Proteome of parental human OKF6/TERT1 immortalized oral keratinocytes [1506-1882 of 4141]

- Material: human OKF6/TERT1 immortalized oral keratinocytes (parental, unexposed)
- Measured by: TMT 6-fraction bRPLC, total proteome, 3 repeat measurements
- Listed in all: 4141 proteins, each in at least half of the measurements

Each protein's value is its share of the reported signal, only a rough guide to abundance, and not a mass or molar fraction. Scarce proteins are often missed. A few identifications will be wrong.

Gene name	Name	Abundance (ppm)	Detected in
NIPSNAP1	Protein NipSnap homolog 1	140	3/3
TOP2B	DNA topoisomerase 2-beta isoform X1	140	3/3
GLB1	Beta-galactosidase	140	3/3
NUP153	Nuclear pore complex protein Nup153	140	3/3
SMARCA4	transcription activator BRG1 isoform X1	140	3/3
SAR1A	Small COPII coat GTPase SAR1A	140	3/3
PAFAH1B3	Platelet-activating factor acetylhydrolase IB subunit alpha1	140	3/3
IWS1	protein IWS1 homolog isoform X1	140	3/3
TBCB	Tubulin-folding cofactor B	140	3/3
NCAPD2	Condensin complex subunit 1	140	3/3
TPD52L2	Tumor protein D54	140	3/3
SKIC8	Superkiller complex protein 8	140	3/3
FAM114A1	Protein NOXP20	140	3/3
THOP1	Thimet oligopeptidase	140	3/3
LIN7C	Protein lin-7 homolog C	140	3/3
GRSF1	G-rich sequence factor 1 isoform X1	140	3/3
IL18	Interleukin-18	140	3/3
GMPR2	GMP reductase 2	140	3/3
ERAP2	Endoplasmic reticulum aminopeptidase 2	140	3/3
PURA	Transcriptional activator protein Pur-alpha	140	3/3
FAM50A	Protein FAM50A	140	3/3
CDK11B	cyclin-dependent kinase 11B isoform X1	140	3/3
MRPL19	Large ribosomal subunit protein bL19m	140	3/3
NUP133	Nuclear pore complex protein Nup133	140	3/3
TRIM21	E3 ubiquitin-protein ligase TRIM21	140	3/3
RAB18	Ras-related protein Rab-18	140	3/3
CDC73	Parafibromin	140	3/3
USP47	ubiquitin carboxyl-terminal hydrolase 47 isoform X1	140	3/3
DYNLL2	Dynein light chain 2, cytoplasmic	140	3/3
DLG1	Disks large homolog 1	140	3/3
TIMM50	Mitochondrial import inner membrane translocase subunit TIM50	140	3/3
ATP5MG	ATP synthase F(0) complex subunit g, mitochondrial	140	3/3
STK24	serine/threonine-protein kinase 24 isoform X1	140	3/3
UBTF	nucleolar transcription factor 1 isoform X1	140	3/3
TPD52	Tumor protein D52	140	3/3
PKM	Pyruvate kinase PKM	140	3/3
TARS2	Threonine--tRNA ligase, mitochondrial	140	3/3
COPZ1	Coatomer subunit zeta-1	140	3/3
MCCC2	Methylcrotonoyl-CoA carboxylase beta chain, mitochondrial	130	3/3
WASHC4	WASH complex subunit 4	130	3/3
NCAPH	Condensin complex subunit 2	130	3/3
HTATSF1	17S U2 SnRNP complex component HTATSF1	130	3/3
ENSA	Alpha-endosulfine	130	3/3
CISD2	CDGSH iron-sulfur domain-containing protein 2	130	3/3
TP53BP1	TP53-binding protein 1	130	3/3
TAP2	Antigen peptide transporter 2	130	3/3
ACP1	Low molecular weight phosphotyrosine protein phosphatase	130	3/3
TMTC3	Protein O-mannosyl-transferase TMTC3	130	3/3
NFKB1	nuclear factor NF-kappa-B p105 subunit isoform X1	130	3/3
BCCIP	BRCA2 and CDKN1A-interacting protein	130	3/3
CWC15	Spliceosome-associated protein CWC15 homolog	130	3/3
ARGLU1	Arginine and glutamate-rich protein 1	130	3/3
LSM2	U6 snRNA-associated Sm-like protein LSm2	130	3/3
FLOT2	flotillin-2 isoform X1	130	3/3
PPP1R7	Protein phosphatase 1 regulatory subunit 7	130	3/3
MRPL40	Large ribosomal subunit protein mL40	130	3/3
CHMP1A	Charged multivesicular body protein 1a	130	3/3
IFI35	Interferon-induced 35 kDa protein	130	3/3
TRIP13	Pachytene checkpoint protein 2 homolog	130	3/3
AGL	Glycogen debranching enzyme	130	3/3
SLC25A13	calcium-binding mitochondrial carrier protein Aralar2 isoform X1	130	3/3
ADSL	adenylosuccinate lyase isoform X1	130	3/3
SEC23B	Protein transport protein Sec23B	130	3/3
TBL1XR1	F-box-like/WD repeat-containing protein TBL1XR1	130	3/3
ESYT2	Extended synaptotagmin-2	130	3/3
ERLIN2	Erlin-2	130	3/3
PFN2	Profilin-2	130	3/3
GGCT	Gamma-glutamylcyclotransferase	130	3/3
FKBP1A	Peptidyl-prolyl cis-trans isomerase FKBP1A	130	3/3
MEMO1	Protein MEMO1	130	3/3
CDK6	Cyclin-dependent kinase 6	130	3/3
SNX1	Sorting nexin-1	130	3/3
FAM98B	Protein FAM98B	130	3/3
HIBCH	3-hydroxyisobutyryl-CoA hydrolase, mitochondrial	130	3/3
RRS1	Ribosome biogenesis regulatory protein homolog	130	3/3
RFC2	Replication factor C subunit 2	130	3/3
SPTLC1	Serine palmitoyltransferase 1	130	3/3
CD46	Membrane cofactor protein	130	3/3
IRF3	Interferon regulatory factor 3	130	3/3
DUT	Deoxyuridine 5'-triphosphate nucleotidohydrolase, mitochondrial	130	3/3
KPNA6	importin subunit alpha-7 isoform X1	130	3/3
LIG1	DNA ligase 1	130	3/3
OSBPL8	oxysterol-binding protein-related protein 8 isoform X4	130	3/3
EXOC1	exocyst complex component 1 isoform X1	130	3/3
TAP1	Antigen peptide transporter 1	130	3/3
EXOC4	Exocyst complex component 4	130	3/3
NDUFA6	NADH dehydrogenase [ubiquinone] 1 alpha subcomplex subunit 6	130	3/3
HNRNPD	Heterogeneous nuclear ribonucleoprotein D0	130	3/3
HSD17B2	17-beta-hydroxysteroid dehydrogenase type 2	130	3/3
GMPPA	mannose-1-phosphate guanyltransferase alpha isoform X4	130	3/3
P3H1	Prolyl 3-hydroxylase 1	130	3/3
ECI1	Enoyl-CoA delta isomerase 1, mitochondrial	130	3/3
TBCD	Tubulin-specific chaperone D	130	3/3
PLEK2	Pleckstrin-2	130	3/3
CLUH	clustered mitochondria protein homolog isoform X1	130	3/3
ACOT13	Acyl-coenzyme A thioesterase 13	130	3/3
DNAJC5	DnaJ homolog subfamily C member 5	130	3/3
CDA	Cytidine deaminase	130	3/3
MBOAT7	Membrane-bound acylglycerophosphatidylinositol O-acyltransferase MBOAT7	130	3/3
PDS5B	sister chromatid cohesion protein PDS5 homolog B isoform X1	130	3/3
PFAS	Phosphoribosylformylglycinamidine synthase	120	3/3
TUBA1C	tubulin alpha-1C chain isoform a	120	3/3
ARFIP1	arfaptin-1 isoform X1	120	3/3
MRPL47	Large ribosomal subunit protein uL29m	120	3/3
RCN2	Reticulocalbin-2	120	3/3
XPOT	Exportin-T	120	3/3
AP2S1	AP-2 complex subunit sigma isoform X1	120	3/3
DTX3L	E3 ubiquitin-protein ligase DTX3L	120	3/3
TTC1	Tetratricopeptide repeat protein 1	120	3/3
CIAO1	Probable cytosolic iron-sulfur protein assembly protein CIAO1	120	3/3
PLSCR1	phospholipid scramblase 1 isoform X1	120	3/3
RBM22	Pre-mRNA-splicing factor RBM22	120	3/3
PFDN1	Prefoldin subunit 1	120	3/3
PROSER2	Proline and serine-rich protein 2	120	3/3
DFFA	DNA fragmentation factor subunit alpha	120	3/3
MRPS27	Small ribosomal subunit protein mS27	120	3/3
NIPSNAP3A	Protein NipSnap homolog 3A	120	3/3
PON2	Serum paraoxonase/arylesterase 2	120	3/3
CDH3	Cadherin-3	120	3/3
IFIT2	Interferon-induced protein with tetratricopeptide repeats 2	120	3/3
CDK5RAP3	CDK5 regulatory subunit-associated protein 3	120	3/3
NDUFA4	Cytochrome c oxidase subunit NDUFA4	120	3/3
CCDC86	Coiled-coil domain-containing protein 86	120	3/3
BUB3	Mitotic checkpoint protein BUB3	120	3/3
LYPLAL1	lysophospholipase-like protein 1 isoform X1	120	3/3
HEBP1	Heme-binding protein 1	120	3/3
DHRS4	Dehydrogenase/reductase SDR family member 4	120	3/3
FNTA	Protein farnesyltransferase/geranylgeranyltransferase type-1 subunit alpha	120	3/3
HERC4	probable E3 ubiquitin-protein ligase HERC4 isoform X1	120	3/3
ARPC1A	Actin-related protein 2/3 complex subunit 1A	120	3/3
PRPS1	Ribose-phosphate pyrophosphokinase 1	120	3/3
SLC4A7	Sodium bicarbonate cotransporter 3	120	3/3
TMED9	Transmembrane emp24 domain-containing protein 9	120	3/3
VTA1	Vacuolar protein sorting-associated protein VTA1 homolog	120	3/3
ATG7	ubiquitin-like modifier-activating enzyme ATG7 isoform X1	120	3/3
MAP2K1	Dual specificity mitogen-activated protein kinase kinase 1	120	3/3
NOSIP	nitric oxide synthase-interacting protein isoform X1	120	3/3
PLGRKT	Plasminogen receptor (KT)	120	3/3
ATP5F1D	ATP synthase F(1) complex subunit delta, mitochondrial	120	3/3
TBL2	Transducin beta-like protein 2	120	3/3
SNX12	Sorting nexin-12	120	3/3
CSNK2B	Casein kinase II subunit beta	120	3/3
OSBPL3	Oxysterol-binding protein-related protein 3	120	3/3
MRPS28	Small ribosomal subunit protein bS1m	120	3/3
MIA3	melanoma inhibitory activity protein 3 isoform 3 precursor	120	3/3
WDR43	WD repeat-containing protein 43	120	3/3
SERPINB8	Serpin B8	120	3/3
IL1A	Interleukin-1 alpha	120	3/3
MIX23	Protein MIX23	120	3/3
FBLIM1	Filamin-binding LIM protein 1	120	3/3
RHOA	Transforming protein RhoA	120	3/3
FRYL	protein furry homolog-like isoform X4	120	3/3
SF3A2	Splicing factor 3A subunit 2	120	3/3
RMDN1	regulator of microtubule dynamics protein 1 isoform X8	120	3/3
BOLA2	BolA-like protein 2	120	3/3
RPL22	Large ribosomal subunit protein eL22	120	3/3
SRFBP1	Serum response factor-binding protein 1	120	3/3
CRKL	Crk-like protein	120	3/3
KYAT3	Kynurenine--oxoglutarate transaminase 3	120	3/3
OPTN	Optineurin	120	3/3
CHMP1B	Charged multivesicular body protein 1b	120	3/3
MRPL17	Large ribosomal subunit protein bL17m	120	3/3
TRNT1	CCA tRNA nucleotidyltransferase 1, mitochondrial	120	3/3
MACROH2A2	Core histone macro-H2A.2	120	3/3
TUBGCP2	Gamma-tubulin complex component 2	120	3/3
DNAJC19	Mitochondrial import inner membrane translocase subunit TIM14	120	3/3
STXBP2	Syntaxin-binding protein 2	120	3/3
TRIM22	E3 ubiquitin-protein ligase TRIM22	120	3/3
BOP1	Ribosome biogenesis protein BOP1	110	3/3
ARHGEF7	rho guanine nucleotide exchange factor 7 isoform X1	110	3/3
ATOX1	Copper transport protein ATOX1	110	3/3
UBAP2	Ubiquitin-associated protein 2	110	3/3
WASF2	Actin-binding protein WASF2	110	3/3
AGFG1	arf-GAP domain and FG repeat-containing protein 1 isoform X1	110	3/3
DNMT1	DNA (cytosine-5)-methyltransferase 1	110	3/3
UTP14A	U3 small nucleolar RNA-associated protein 14 homolog A	110	3/3
STAM2	Signal transducing adapter molecule 2	110	3/3
KMT2A	histone-lysine N-methyltransferase 2A isoform X1	110	2/3
MAD2L1	Mitotic spindle assembly checkpoint protein MAD2A	110	3/3
AHCTF1	Protein ELYS	110	3/3
FAU	Ubiquitin-like FUBI-ribosomal protein eS30 fusion protein	110	3/3
COX5A	Cytochrome c oxidase subunit 5A, mitochondrial	110	3/3
SPATS2	Spermatogenesis-associated serine-rich protein 2	110	3/3
ANXA8	annexin A8 isoform X1	110	3/3
PLPBP	Pyridoxal phosphate homeostasis protein	110	3/3
GAR1	H/ACA ribonucleoprotein complex subunit 1	110	3/3
BAZ1B	Tyrosine-protein kinase BAZ1B	110	3/3
AP1S1	AP-1 complex subunit sigma-1A	110	3/3
STX7	Syntaxin-7	110	3/3
MFGE8	Lactadherin	110	3/3
WDR5	WD repeat-containing protein 5	110	3/3
UTP15	U3 small nucleolar RNA-associated protein 15 homolog	110	3/3
CSK	Tyrosine-protein kinase CSK	110	3/3
NXF1	Nuclear RNA export factor 1	110	3/3
SURF4	Surfeit locus protein 4	110	3/3
SLC2A1	Solute carrier family 2, facilitated glucose transporter member 1	110	3/3
PPP6R3	serine/threonine-protein phosphatase 6 regulatory subunit 3 isoform X1	110	3/3
FAM83B	Protein FAM83B	110	3/3
TXNDC12	Thioredoxin domain-containing protein 12	110	3/3
POLR2E	DNA-directed RNA polymerases I, II, and III subunit RPABC1 isoform X1	110	3/3
CETN2	Centrin-2	110	3/3
SFXN3	Sideroflexin-3	110	3/3
GALE	UDP-glucose 4-epimerase	110	3/3
SCD	Stearoyl-CoA desaturase	110	3/3
C3	Complement C3	110	3/3
ZNF638	zinc finger protein 638 isoform X1	110	3/3
IGFBP7	Insulin-like growth factor-binding protein 7	110	3/3
ABCD3	ATP-binding cassette sub-family D member 3	110	3/3
TUBG1	Tubulin gamma-1 chain	110	3/3
MIF	Macrophage migration inhibitory factor	110	3/3
MDC1	mediator of DNA damage checkpoint protein 1 isoform X1	110	3/3
BRIX1	Ribosome biogenesis protein BRX1 homolog	110	3/3
TRIP12	E3 ubiquitin-protein ligase TRIP12 isoform X1	110	3/3
RPS27	Small ribosomal subunit protein eS27	110	3/3
SORBS3	vinexin isoform X1	110	3/3
STAT6	signal transducer and activator of transcription 6 isoform X1	110	3/3
C1QBP	Complement component 1 Q subcomponent-binding protein, mitochondrial	110	3/3
SNRNP40	U5 small nuclear ribonucleoprotein 40 kDa protein	110	3/3
REXO2	Oligoribonuclease, mitochondrial	110	3/3
RHOG	Rho-related GTP-binding protein RhoG	110	3/3
PPIE	Peptidyl-prolyl cis-trans isomerase E	110	3/3
SNRPD1	Small nuclear ribonucleoprotein Sm D1	110	3/3
VAMP8	Vesicle-associated membrane protein 8	110	3/3
LMNA	Prelamin-A/C	110	3/3
EDC4	Enhancer of mRNA-decapping protein 4	110	3/3
GTF2F1	General transcription factor IIF subunit 1	110	3/3
CUL5	Cullin-5	110	3/3
NSF	Vesicle-fusing ATPase	110	3/3
ATP6V0D1	V-type proton ATPase subunit d 1	110	3/3
TSG101	Tumor susceptibility gene 101 protein	110	3/3
ANLN	actin-binding protein anillin isoform X1	110	3/3
RB1	Retinoblastoma-associated protein	110	3/3
SEMA3C	Semaphorin-3C	110	3/3
SSU72	RNA polymerase II subunit A C-terminal domain phosphatase SSU72	110	3/3
IMPDH1	Inosine-5'-monophosphate dehydrogenase 1	110	3/3
GIGYF2	GRB10-interacting GYF protein 2	110	3/3
H3C1	Histone H3.1	110	3/3
PPME1	Protein phosphatase methylesterase 1	110	3/3
MTCH2	Mitochondrial carrier homolog 2	110	3/3
SNRPB2	U2 small nuclear ribonucleoprotein B''	110	3/3
PPT1	Palmitoyl-protein thioesterase 1	110	3/3
RANBP3	Ran-binding protein 3	110	3/3
NUP98	Nuclear pore complex protein Nup98-Nup96	110	3/3
RBM15	RNA-binding protein 15	110	3/3
ABCC1	multidrug resistance-associated protein 1 isoform X1	110	3/3
SNCA	alpha-synuclein isoform X1	110	3/3
MRPL39	Large ribosomal subunit protein mL39	110	3/3
STAT2	signal transducer and activator of transcription 2 isoform X1	110	3/3
CSNK2A2	Casein kinase II subunit alpha'	110	3/3
CEBPZ	CCAAT/enhancer-binding protein zeta	110	3/3
QDPR	Dihydropteridine reductase	110	3/3
TJP1	tight junction protein ZO-1 isoform X1	110	3/3
HDAC1	Histone deacetylase 1	110	3/3
FAM162A	Protein FAM162A	110	3/3
PYCR1	Pyrroline-5-carboxylate reductase 1, mitochondrial	110	3/3
ALDH16A1	Aldehyde dehydrogenase family 16 member A1	110	3/3
CHMP2A	charged multivesicular body protein 2a isoform X1	100	3/3
NCSTN	Nicastrin	100	3/3
PDIA5	Protein disulfide-isomerase A5	100	3/3
PNPO	Pyridoxine-5'-phosphate oxidase	100	3/3
PTK2B	Protein-tyrosine kinase 2-beta	100	3/3
STAG2	Cohesin subunit SA-2	100	3/3
B2M	beta-2-microglobulin isoform X1	100	3/3
GOLGA4	golgin subfamily A member 4 isoform X1	100	3/3
ISG20	Interferon-stimulated gene 20 kDa protein	100	3/3
ELP3	Elongator complex protein 3	100	3/3
RPS27L	Ribosomal protein eS27-like	100	3/3
SDF4	45 kDa calcium-binding protein isoform 2 precursor	100	3/3
DOCK7	Dedicator of cytokinesis protein 7	100	3/3
GRB2	Growth factor receptor-bound protein 2	100	3/3
GLS	Glutaminase kidney isoform, mitochondrial	100	3/3
PLD3	5'-3' exonuclease PLD3	100	3/3
TMED5	Transmembrane emp24 domain-containing protein 5	100	3/3
QSOX2	Sulfhydryl oxidase 2	100	3/3
VPS45	Vacuolar protein sorting-associated protein 45	100	3/3
MFN2	Mitofusin-2	100	3/3
TMEM214	transmembrane protein 214 isoform X1	100	3/3
CUL1	Cullin-1	100	3/3
ZPR1	Zinc finger protein ZPR1	100	3/3
SYMPK	Symplekin	100	3/3
YAP1	transcriptional coactivator YAP1 isoform X1	100	3/3
HSPG2	basement membrane-specific heparan sulfate proteoglycan core protein isoform X1	100	3/3
PSMB3	Proteasome subunit beta type-3	100	3/3
CDC42BPB	serine/threonine-protein kinase MRCK beta isoform X1	100	3/3
CPD	Carboxypeptidase D	100	3/3
KLC3	Kinesin light chain 3	100	3/3
TMOD2	Tropomodulin-2	100	3/3
CORO7-PAM16	CORO7-PAM16 protein	100	3/3
IMPA1	Inositol monophosphatase 1	100	3/3
LBR	Delta(14)-sterol reductase LBR	100	3/3
NT5DC1	5'-nucleotidase domain-containing protein 1	100	3/3
MT-CO2	Cytochrome c oxidase subunit 2	100	3/3
XPO5	Exportin-5	100	3/3
PLEKHA5	Pleckstrin homology domain-containing family A member 5	100	3/3
PIP4K2C	Phosphatidylinositol 5-phosphate 4-kinase type-2 gamma	100	3/3
SRPK1	SRSF protein kinase 1	100	3/3
VPS29	vacuolar protein sorting-associated protein 29 isoform X1	100	3/3
STAT3	Signal transducer and activator of transcription 3	100	3/3
HTRA1	Serine protease HTRA1	100	3/3
SEC62	Translocation protein SEC62	100	3/3
TRMT1L	tRNA (guanine(27)-N(2))-dimethyltransferase	100	3/3
DCTPP1	dCTP pyrophosphatase 1	100	3/3
CNPY3	protein canopy homolog 3 isoform 3 precursor	100	3/3
METAP2	Methionine aminopeptidase 2	100	3/3
BCAP29	B-cell receptor-associated protein 29	100	3/3
CARHSP1	calcium-regulated heat stable protein 1 isoform X1	100	3/3
RER1	protein RER1 isoform X1	100	3/3
EIF2B3	translation initiation factor eIF-2B subunit gamma isoform X1	100	3/3
UBE2Z	Ubiquitin-conjugating enzyme E2 Z	100	3/3
NIFK	MKI67 FHA domain-interacting nucleolar phosphoprotein	100	3/3
CTSZ	Cathepsin Z	100	3/3
UBE2O	(E3-independent) E2 ubiquitin-conjugating enzyme isoform X1	100	3/3
IFIH1	Interferon-induced helicase C domain-containing protein 1	99	3/3
SMARCC2	SWI/SNF complex subunit SMARCC2 isoform X1	99	3/3
PHF6	PHD finger protein 6	99	3/3
NDUFB10	NADH dehydrogenase [ubiquinone] 1 beta subcomplex subunit 10	99	3/3
GBE1	1,4-alpha-glucan-branching enzyme	99	3/3
NCAPG	condensin complex subunit 3 isoform X1	99	3/3
UBA5	Ubiquitin-like modifier-activating enzyme 5	99	3/3
SVIL	supervillin isoform X1	98	3/3
FAM98A	Protein FAM98A	98	3/3
SEPT11	septin-11 isoform X2	98	3/3
GNL3	Guanine nucleotide-binding protein-like 3	98	3/3
PIGS	GPI-anchor transamidase component PIGS	98	3/3
ARF6	ADP-ribosylation factor 6	98	3/3
CLPB	Mitochondrial disaggregase	98	3/3
WDR11	WD repeat-containing protein 11	98	3/3
PPCS	Phosphopantothenate--cysteine ligase	98	3/3
PPP3R1	Calcineurin subunit B type 1	98	3/3
EXOC2	Exocyst complex component 2	98	3/3
BAIAP2L1	BAR/IMD domain-containing adapter protein 2-like 1	98	3/3
RASAL2	ras GTPase-activating protein nGAP isoform X1	97	3/3
NDUFS5	NADH dehydrogenase [ubiquinone] iron-sulfur protein 5	97	3/3
GOLGA3	Golgin subfamily A member 3	97	3/3
CWC27	Spliceosome-associated protein CWC27 homolog	97	3/3
RALA	Ras-related protein Ral-A	97	3/3
ITPA	Inosine triphosphate pyrophosphatase	97	3/3
DBT	Lipoamide acyltransferase component of branched-chain alpha-keto acid dehydrogenase complex, mitochondrial	97	3/3
MAOA	Amine oxidase [flavin-containing] A	97	3/3
NEMF	Ribosome quality control complex subunit NEMF	97	3/3
BST2	Bone marrow stromal antigen 2	96	3/3
GFUS	GDP-L-fucose synthase	96	3/3
RRAGC	Ras-related GTP-binding protein C	96	3/3
ACAP2	arf-GAP with coiled-coil, ANK repeat and PH domain-containing protein 2 isoform X5	96	3/3
CMBL	Carboxymethylenebutenolidase homolog	96	3/3
MCTS1	Malignant T-cell-amplified sequence 1	96	3/3
RAB5C	Ras-related protein Rab-5C	96	3/3
FHL1	Four and a half LIM domains protein 1	96	3/3
EPS15L1	epidermal growth factor receptor substrate 15-like 1 isoform X5	96	3/3
MPST	3-mercaptopyruvate sulfurtransferase	96	3/3
LRRFIP2	leucine-rich repeat flightless-interacting protein 2 isoform X16	96	3/3
PWP2	Periodic tryptophan protein 2 homolog	96	3/3
SLC16A1	Monocarboxylate transporter 1	96	3/3
BCAR1	Breast cancer anti-estrogen resistance protein 1	95	3/3
NTMT1	N-terminal Xaa-Pro-Lys N-methyltransferase 1	95	3/3
ROCK2	rho-associated protein kinase 2 isoform X1	95	3/3
HIBADH	3-hydroxyisobutyrate dehydrogenase, mitochondrial	95	3/3
SEC24B	protein transport protein Sec24B isoform X1	95	3/3
PTPN23	Tyrosine-protein phosphatase non-receptor type 23	95	3/3
PDHX	Pyruvate dehydrogenase protein X component, mitochondrial	95	3/3
SMARCE1	SWI/SNF-related matrix-associated actin-dependent regulator of chromatin subfamily E member 1	95	3/3
SELENOH	Selenoprotein H	95	3/3
DNTTIP2	Deoxynucleotidyltransferase terminal-interacting protein 2	95	3/3
CAMK2D	calcium/calmodulin-dependent protein kinase type II subunit delta isoform 9	95	3/3
AASDHPPT	L-aminoadipate-semialdehyde dehydrogenase-phosphopantetheinyl transferase	94	3/3
LSM8	U6 snRNA-associated Sm-like protein LSm8	94	3/3
PLAU	Urokinase-type plasminogen activator	94	3/3
PPP1CA	Serine/threonine-protein phosphatase PP1-alpha catalytic subunit	94	3/3
TIMMDC1	Complex I assembly factor TIMMDC1, mitochondrial	94	3/3
PCYT2	Ethanolamine-phosphate cytidylyltransferase	94	3/3
SEC16A	Protein transport protein Sec16A	94	3/3
ANO10	anoctamin-10 isoform X1	94	3/3
WDR36	WD repeat-containing protein 36	94	3/3
HPCAL1	Hippocalcin-like protein 1	94	3/3
IFIT5	Interferon-induced protein with tetratricopeptide repeats 5	94	3/3
LCP1	Plastin-2	94	3/3
NDUFC2	NADH dehydrogenase [ubiquinone] 1 subunit C2	94	3/3